Mus musculus Ptbp1 (Polypyrimidine tract-binding protein 1) (entries 1 to 276 of 552)

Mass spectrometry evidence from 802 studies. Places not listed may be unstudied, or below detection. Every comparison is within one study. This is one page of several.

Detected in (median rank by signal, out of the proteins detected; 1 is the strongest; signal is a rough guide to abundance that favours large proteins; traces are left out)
  bone marrow inflammatory monocytes; no. 15 of 6700 (1 study)
  Hoxb8 progenitor cells; no. 38 of 4800 (1 study)
  Ba/F3 cells; no. 59 of 4900 (3 studies, 50 to 140)
  preMegE bone marrow progenitors; no. 63 of 4200 (1 study)
  CD4+ T cells; no. 82 of 6100 (9 studies, middle half 57 to 120)
  blood progenitor cells; no. 97 of 8300 (1 study)
  AML cells; no. 80 of 5600 (1 study)
  hematopoietic stem cells; no. 42 of 1500 (3 studies, 38 to 94)
  retinal progenitor cells; no. 79 of 4700 (1 study)
  activated B cells; no. 100 of 7800 (2 studies, 95 to 110)
  Hoxb8-derived neutrophils; no. 78 of 3900 (1 study)
  preCFU-E bone marrow progenitors; no. 88 of 4400 (1 study)
  LSK hematopoietic stem and progenitor cells; no. 52 of 1500 (1 study)
  kidney medullary cells; no. 88 of 4200 (1 study)
  LM3 cells; no. 100 of 5800 (1 study)
  ML-1 cells; no. 130 of 7000 (1 study)
  gastruloids; no. 110 of 5000 (1 study)
  Pfa1 cells; no. 100 of 4100 (1 study)
  pluripotent stem cells; no. 140 of 7000 (1 study)
  mIMCD-3 cells; no. 120 of 5100 (2 studies, 87 to 150)
  cancer-associated fibroblasts; no. 120 of 5500 (1 study)
  liver endothelial cells; no. 110 of 4100 (1 study)
  dendritic cells; no. 43 of 560 (1 study)
  CGR8 cells; no. 140 of 6000 (1 study)
  thymus; no. 160 of 7800 (3 studies, 99 to 300)
  MutuDC cells; no. 150 of 6400 (1 study)
  forepaw; no. 110 of 3500 (1 study)
  CD8+ T cells; no. 160 of 6500 (15 studies, middle half 120 to 250)
  intestinal organoids; no. 130 of 4600 (3 studies, 95 to 240)
  spleen T cells; no. 110 of 3300 (1 study)
  ovary; no. 160 of 6900 (2 studies, 160 to 180)
  splenic CD4+ T cells; no. 82 of 1700 (1 study)
  head; no. 150 of 5800 (1 study)
  fetal liver HSPCs; no. 120 of 3800 (1 study)
  T-cell blasts; no. 140 of 4100 (1 study)
  J774A.1 cells; no. 160 of 5900 (1 study)
  B cells; no. 160 of 6000 (3 studies, 67 to 620)
  cytotoxic T cells; no. 170 of 6600 (5 studies, 89 to 270)
  NCU10K cells; no. 130 of 3600 (1 study)
  cortical thymic epithelial cells; no. 120 of 2900 (1 study)
  spleen B cells; no. 170 of 5900 (2 studies, 150 to 200)
  γδT17 cells; no. 180 of 6100 (1 study)
  neocortex; no. 170 of 5100 (1 study)
  intestinal epithelial cells; no. 210 of 7300 (1 study)
  BMA3.1A7 cells; no. 180 of 5500 (1 study)
  microglia; no. 190 of 6000 (9 studies, middle half 150 to 250)
  spinal cord macrophages; no. 220 of 8400 (1 study)
  activated splenocytes; no. 180 of 5000 (1 study)
  fibroblasts; no. 200 of 6400 (2 studies, 51 to 350)
  iKras PDAC cells; no. 180 of 5100 (1 study)
  Paneth cells (Mus musculus with Salmonella enterica); no. 170 of 4600 (1 study)
  anterior presomitic mesoderm; no. 220 of 7500 (1 study)
  cardiac outflow tract; no. 200 of 6200 (1 study)
  pericytes; no. 180 of 5000 (1 study)
  Paneth cells; no. 180 of 4600 (1 study)
  naive CD4+ T cells; no. 160 of 3500 (4 studies, 58 to 720)
  spleen; no. 220 of 6100 (13 studies, middle half 200 to 260)
  lymph node fibroblastic reticular cells; no. 150 of 2800 (1 study)
  bEnd.3 cells; no. 210 of 5300 (2 studies, 190 to 220)
  posterior presomitic mesoderm; no. 240 of 7400 (1 study)
  embryonic stem cells; no. 200 of 4900 (26 studies, middle half 130 to 280)
  AML12 cells; no. 180 of 4100 (3 studies, 130 to 320)
  lacrimal gland; no. 110 of 1500 (1 study)
  somites; no. 250 of 7500 (1 study)
  hematopoietic progenitor cells; no. 240 of 6600 (1 study)
  blood basophils; no. 180 of 3700 (1 study)
  muscle stem cells; no. 230 of 5900 (2 studies)
  bone marrow; no. 200 of 4400 (4 studies, 81 to 280)
  dorsal root ganglion macrophages; no. 130 of 1900 (1 study)
  Neuro-2a cells; no. 220 of 5200 (4 studies, 38 to 500)
  back skin; no. 190 of 3600 (1 study)
  IMG microglial cells; no. 290 of 7700 (2 studies, 280 to 290)
  Hepa 1-6 cells; no. 260 of 6100 (2 studies, 230 to 280)
  small cell lung cancer cells; no. 250 of 5700 (1 study)
  tail tendon; no. 160 of 2300 (1 study)
  embryonic fibroblasts; no. 230 of 4800 (26 studies, middle half 190 to 290)
  T cells; no. 240 of 5100 (4 studies, 93 to 320)
  mammary tumor cells; no. 180 of 2800 (2 studies, 97 to 260)
  activated T cells; no. 170 of 2300 (1 study)
  pancreatic epithelial cells; no. 260 of 5400 (1 study)
  glomerular endothelial cells; no. 220 of 4000 (1 study)
  RAW264.7 cells (Mus musculus with Streptococcus suis); no. 190 of 2800 (1 study)
  tenocytes; no. 280 of 6200 (1 study)
  lymph node T cells; no. 300 of 7000 (1 study)
  BV-2 cells; no. 280 of 6000 (5 studies, 210 to 480)
  blood myeloid cells; no. 290 of 6000 (1 study)
  LLC cells; no. 280 of 5500 (1 study)
  primary myoblasts; no. 270 of 5000 (2 studies, 250 to 290)
  KP-1 cells; no. 230 of 3600 (1 study)
  Y1 cells; no. 220 of 3400 (1 study)
  TtT/GF cells; no. 170 of 2000 (1 study)
  CLU177 cells; no. 250 of 4100 (1 study)
  3T3-L1 adipocytes; no. 220 of 3000 (1 study)
  blastocyst; no. 260 of 4200 (5 studies, 110 to 300)
  RAW264.7 cells; no. 250 of 3800 (6 studies, 93 to 420)
  lung tumor; no. 280 of 5000 (2 studies, 170 to 400)
  RIL-175 cells; no. 180 of 1900 (1 study)
  macrophages; no. 310 of 5500 (2 studies, 290 to 330)
  mesangial cells; no. 250 of 3500 (1 study)
  pulmonary artery smooth muscle cells; no. 200 of 2200 (1 study)
  MIN6 cells; no. 320 of 5600 (2 studies, 290 to 350)
  cortical cultures (Mus musculus with Human alphaherpesvirus 1); no. 270 of 4100 (1 study)
  reprogrammed hepatocytes; no. 260 of 3800 (1 study)
  C2C12 myoblasts; no. 180 of 1700 (1 study)
  NIH-3T3 cells; no. 280 of 4300 (9 studies, middle half 180 to 380)
  bone marrow monocytes; no. 280 of 4100 (1 study)
  bone marrow pro/pre-B cells; no. 280 of 4200 (1 study)
  Th17 cells; no. 300 of 4600 (2 studies, 52 to 540)
  osteoclasts; no. 260 of 3400 (1 study)
  hepatoma cells; no. 420 of 8600 (1 study)
  bone marrow stromal cells; no. 130 of 800 (1 study)
  glomerulus; no. 290 of 4200 (5 studies, 250 to 560)
  circle of Willis; no. 290 of 4000 (1 study)
  cornea (Mus musculus with Homo sapiens); no. 130 of 830 (1 study)
  EpH4 cells; no. 200 of 1800 (1 study)
  spermatocytes; no. 380 of 7000 (1 study)
  colon secretory progenitor cells; no. 160 of 1100 (1 study)
  Hoxb8-derived macrophages; no. 330 of 5100 (2 studies, 270 to 400)
  Pfa1 embryonic fibroblasts; no. 200 of 1900 (1 study)
  proximal colon; no. 360 of 5900 (1 study)
  pre-B cells; no. 260 of 3000 (2 studies, 210 to 300)
  muscle satellite cells; no. 240 of 2700 (1 study)
  distal colon; no. 360 of 6000 (1 study)
  natural killer cells; no. 320 of 4600 (1 study)
  forebrain; no. 410 of 7600 (1 study)
  B16 cells; no. 360 of 5600 (1 study)
  cecum; no. 310 of 4200 (1 study)
  neuroblastoma tumor; no. 440 of 8200 (2 studies, 300 to 580)
  preosteoclasts; no. 360 of 5600 (1 study)
  colon crypt stem cells; no. 200 of 1600 (1 study)
  small intestine; no. 350 of 5200 (3 studies, 320 to 680)
  monocytic MDSCs; no. 210 of 1900 (1 study)
  colon tuft cells; no. 140 of 830 (1 study)
  immortalized bone marrow-derived macrophages; no. 330 of 4400 (5 studies, 150 to 550)
  KPK cells; no. 310 of 3700 (1 study)
  skin fibroblasts; no. 380 of 5400 (1 study)
  Th2 cells; no. 440 of 7200 (2 studies, 49 to 830)
  gastric epithelial cells; no. 340 of 4400 (1 study)
  colon; no. 300 of 3300 (12 studies, middle half 270 to 390)
  pancreatic cancer cells; no. 440 of 7100 (1 study)
  pancreatic islets; no. 390 of 5500 (7 studies, 280 to 660)
  lung endothelial cells; no. 160 of 900 (1 study)
  neural stem cells; no. 320 of 3600 (4 studies, 47 to 550)
  cultured microglia; no. 450 of 7000 (1 study)
  pancreatic cancer organoids; no. 380 of 5100 (1 study)
  brain endothelial cells; no. 300 of 3100 (7 studies, 120 to 640)
  lung tumor-derived cells; no. 230 of 1800 (1 study)
  naive CD8+ T cells; no. 370 of 4700 (2 studies, 300 to 450)
  lung; no. 380 of 5000 (22 studies, middle half 230 to 520)
  C2C12 cells; no. 460 of 7200 (1 study)
  forearm bone; no. 440 of 6400 (1 study)
  spinal cord stem cell cultures; no. 400 of 4900 (1 study)
  cardiac endothelial cells; no. 260 of 2100 (1 study)
  colon epithelium (Mus musculus with Citrobacter rodentium); no. 460 of 6300 (1 study)
  colon absorptive progenitor cells; no. 240 of 1600 (1 study)
  calvarial osteoblasts; no. 410 of 4800 (1 study)
  large intestine; no. 510 of 7300 (1 study)
  neural progenitor cells; no. 290 of 2400 (3 studies, 140 to 470)
  kidney glomerulus; no. 570 of 8800 (1 study)
  cortical cultures; no. 320 of 2700 (2 studies, 260 to 380)
  heart endothelial cells; no. 180 of 820 (1 study)
  lung neutrophils; no. 390 of 4000 (2 studies, 380 to 410)
  pancreas; no. 520 of 7000 (3 studies, 520 to 580)
  colon enterocytes; no. 240 of 1500 (1 study)
  hepatocellular carcinoma tumor; no. 210 of 1100 (1 study)
  kidney abscess (Mus musculus with Staphylococcus aureus); no. 290 of 2100 (1 study)
  bone marrow-derived macrophages; no. 380 of 3600 (13 studies, middle half 240 to 580)
  colon epithelial cells; no. 440 of 4700 (5 studies, 110 to 510)
  kidney (Mus musculus with Mouse kidney parvovirus); no. 300 of 2100 (1 study)
  embryo head; no. 560 of 7400 (1 study)
  peritoneal macrophages; no. 540 of 6800 (1 study)
  periodontal ligament; no. 150 of 500 (1 study)
  lung fibroblasts; no. 560 of 7100 (1 study)
  alveolar type 2 cells; no. 420 of 3700 (1 study)
  podocytes; no. 510 of 5500 (2 studies, 400 to 610)
  peritoneal exudate cells; no. 470 of 4700 (1 study)
  embryonic cerebral cortex; no. 540 of 6200 (2 studies, 520 to 560)
  bone marrow neutrophils; no. 440 of 4000 (3 studies, 180 to 920)
  intestinal crypt (Paneth cell-enriched); no. 220 of 1000 (1 study)
  alveolar macrophages; no. 440 of 4000 (1 study)
  abscess interface (Mus musculus with Staphylococcus aureus); no. 330 of 2200 (1 study)
  immortalized macrophages; no. 420 of 3400 (2 studies, 290 to 540)
  B16-F10 cells; no. 610 of 7400 (1 study)
  intestine; no. 560 of 6000 (4 studies, 520 to 1100)
  glomeruli; no. 710 of 9700 (1 study)
  cochlea; no. 260 of 1300 (1 study)
  stomach; no. 640 of 7700 (3 studies, 370 to 680)
  intestinal dendritic cells; no. 180 of 580 (1 study)
  astrocytes; no. 620 of 6800 (2 studies, 580 to 660)
  GT1-7 cells; no. 450 of 3700 (1 study)
  MC3T3 cells; no. 170 of 480 (1 study)
  spermatogonia; no. 610 of 5900 (2 studies, 450 to 780)
  mast cells; no. 650 of 6600 (1 study)
  thoracic aorta; no. 530 of 4400 (2 studies, 280 to 780)
  MEF cells; no. 580 of 5100 (1 study)
  skin; no. 410 of 2600 (4 studies, 320 to 620)
  leukemia stem cells; no. 630 of 6100 (2 studies, 520 to 740)
  cornea; no. 260 of 1000 (2 studies, 140 to 380)
  colonic mucus; no. 320 of 1500 (1 study)
  pelvis; no. 650 of 6100 (1 study)
  kidney tubules; no. 650 of 6100 (2 studies, 540 to 760)
  MPC3 cells; no. 430 of 2500 (1 study)
  ileum; no. 340 of 1600 (3 studies, 330 to 580)
  tendon; no. 470 of 3000 (2 studies, 260 to 680)
  submandibular gland; no. 540 of 3900 (1 study)
  splenic red pulp macrophages; no. 720 of 6400 (1 study)
  jejunum; no. 600 of 4500 (4 studies, 350 to 970)
  E0771 cells; no. 690 of 6000 (1 study)
  aortic root; no. 440 of 2400 (1 study)
  skeletal muscle endothelial cells; no. 260 of 810 (1 study)
  Renca cells; no. 280 of 920 (1 study)
  intestinal villus; no. 290 of 1000 (1 study)
  cortical projection neurons; no. 340 of 1400 (1 study)
  kidney; no. 640 of 4800 (28 studies, middle half 520 to 920)
  cortical neurons (Mus musculus with West Nile virus); no. 650 of 4800 (1 study)
  intestinal crypts; no. 580 of 3800 (2 studies, 240 to 910)
  sublingual gland; no. 590 of 3900 (1 study)
  gonadal adipose tissue; no. 760 of 6400 (1 study)
  femur; no. 600 of 3700 (2 studies, 550 to 640)
  cortical GFP-negative cells; no. 620 of 3900 (2 studies, 420 to 820)
  induced regulatory T cells; no. 610 of 3800 (1 study)
  nucleus pulposus; no. 650 of 4300 (1 study)
  spinal cord neural stem cells; no. 740 of 5400 (1 study)
  prostate; no. 560 of 3100 (2 studies, 510 to 620)
  subcutaneous adipose tissue; no. 820 of 6200 (2 studies, 720 to 920)
  liver; no. 700 of 4500 (96 studies, middle half 530 to 890)
  sciatic nerve; no. 710 of 4500 (5 studies, 380 to 2900)
  calvaria; no. 710 of 4600 (1 study)
  testis; no. 760 of 5200 (9 studies, middle half 310 to 800)
  lung adenocarcinoma cells; no. 800 of 5500 (1 study)
  morula; no. 530 of 2400 (4 studies, 400 to 1100)
  colon (Mus musculus with Citrobacter rodentium); no. 750 of 4700 (1 study)
  primary hepatocytes; no. 770 of 4900 (2 studies, 570 to 970)
  subcutaneous white adipose tissue; no. 860 of 6100 (3 studies, 820 to 890)
  epididymal white adipose tissue; no. 770 of 4800 (5 studies, 630 to 990)
  round spermatids; no. 890 of 6100 (2 studies, 700 to 1100)
  kidney cortex; no. 470 of 1700 (2 studies, 460 to 480)
  type II pneumocytes; no. 460 of 1600 (1 study)
  middle cerebral artery; no. 380 of 1100 (1 study)
  visceral adipose tissue; no. 930 of 6300 (2 studies)
  8-cell embryo; no. 580 of 2400 (3 studies, 580 to 900)
  ileum (Mus musculus with Schistosoma mansoni); no. 390 of 1100 (1 study)
  gonadal white adipocytes; no. 1100 of 7600 (1 study)
  saliva; no. 630 of 2700 (1 study)
  C2C12 myotubes; no. 740 of 3700 (4 studies, 360 to 1400)
  peritoneal mast cells; no. 850 of 4700 (1 study)
  aorta; no. 650 of 2800 (6 studies, 250 to 950)
  superior mesenteric artery; no. 620 of 2400 (1 study)
  cecal submucosal edema; no. 570 of 2100 (1 study)
  small mesenteric artery; no. 410 of 1100 (1 study)
  Hoxb8-FL cells; no. 650 of 2600 (1 study)
  synovial fluid; no. 570 of 2000 (1 study)
  PMJ2-R cells; no. 250 of 370 (1 study)
  adipose tissue; no. 1100 of 6500 (1 study)
  neural retina; no. 1100 of 6200 (2 studies, 820 to 1300)
  renal proximal tubule cells; no. 620 of 2000 (1 study)
  muscle-tendon junction; no. 810 of 3400 (1 study)
  bone marrow-derived macrophages (Mus musculus with Mycobacterium avium); no. 650 of 2100 (1 study)
  peripheral nerve; no. 790 of 2900 (1 study)
  cortical neurons; no. 1100 of 5200 (8 studies, middle half 810 to 1300)
  trachea; no. 530 of 1300 (1 study)
  embryonic heart ventricle; no. 340 of 500 (1 study)
  marginal zone B cells; no. 1100 of 4900 (1 study)
  splenic marginal zone B cells; no. 1100 of 4900 (1 study)
  right atrium; no. 1100 of 5500 (2 studies, 1100 to 1200)
  muscle; no. 920 of 3500 (2 studies, 580 to 1300)
  small intestine epithelium; no. 1000 of 4200 (2 studies, 350 to 1700)
  bone marrow-derived dendritic cells; no. 860 of 2900 (2 studies, 580 to 1100)
  ear dermis; no. 710 of 2000 (1 study)
  reticulocytes; no. 720 of 2000 (1 study)
  inhibitory forebrain neurons; no. 1000 of 3800 (1 study)
  aortic arch; no. 760 of 1900 (2 studies, 350 to 1200)
  left atrium; no. 1300 of 5300 (2 studies, 1100 to 1400)
  oocytes; no. 1100 of 3700 (3 studies, 830 to 1500)
  activated CD4+ T cells; no. 1200 of 4600 (2 studies, 1100 to 1300)
  liver-recruited macrophages; no. 1200 of 4600 (1 study)